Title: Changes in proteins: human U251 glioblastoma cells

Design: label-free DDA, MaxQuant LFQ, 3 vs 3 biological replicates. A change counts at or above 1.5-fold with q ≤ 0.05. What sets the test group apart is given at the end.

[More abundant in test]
LDLR: 4.3-fold, 3/3 agree; HMGCS1: 3.6-fold, 3/3 agree; CKB: 3.2-fold, 3/3 agree; FDFT1: 3.1-fold, 3/3 agree; COL14A1: 2.8-fold, 3/3 agree; CRYAB: 2.7-fold, 3/3 agree; SQLE: 2.1-fold, 3/3 agree; H1-10: 2.1-fold, 3/3 agree; PCDH20: 2-fold, 3/3 agree; PTPRB: 1.9-fold, 3/3 agree; GALNT17: 1.9-fold, 3/3 agree; MSMO1: 1.9-fold, 3/3 agree; NUDT4B/NUDT4: 1.8-fold, 3/3 agree; GPNMB: 1.8-fold, 3/3 agree; LMCD1: 1.8-fold, 3/3 agree; DHCR24: 1.8-fold, 3/3 agree; PRUNE2: 1.7-fold, 3/3 agree; LPIN1: 1.7-fold, 3/3 agree; FADS2: 1.7-fold, 3/3 agree; PLXNB3: 1.7-fold, 3/3 agree; IDI1: 1.7-fold, 3/3 agree; DDR1: 1.6-fold, 3/3 agree; CAPS: 1.6-fold, 3/3 agree; EBP: 1.5-fold, 3/3 agree.

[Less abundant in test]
FADD: 2.9-fold, 3/3 agree; TGM2: 2.1-fold, 3/3 agree; ITGB3: 2.1-fold, 3/3 agree; MRPL27: 1.8-fold, 2/2 agree; SPR: 1.8-fold, 3/3 agree; NECTIN3: 1.7-fold, 3/3 agree; ALDH1A3: 1.7-fold, 3/3 agree; NNMT: 1.7-fold, 3/3 agree; SLC39A14: 1.7-fold, 3/3 agree; PLOD2: 1.6-fold, 3/3 agree; ARHGAP29: 1.6-fold, 3/3 agree; EPHB2: 1.5-fold, 3/3 agree.

The comparison: 1 µM L41 (72 h) vs untreated. Leucettine 41 (L41) is a small-molecule inhibitor of the kinase DYRK1A. U251 glioblastoma cells were treated with 1 µM L41 for 72 h and compared with untreated cells by label-free whole-cell proteomics.

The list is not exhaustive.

Many of the increased proteins belong to cholesterol synthesis and uptake (LDLR, HMGCS1, FDFT1, SQLE, MSMO1, IDI1, DHCR24, EBP), a set controlled by SREBP2. This response could also come from effects of the compound other than DYRK1A inhibition.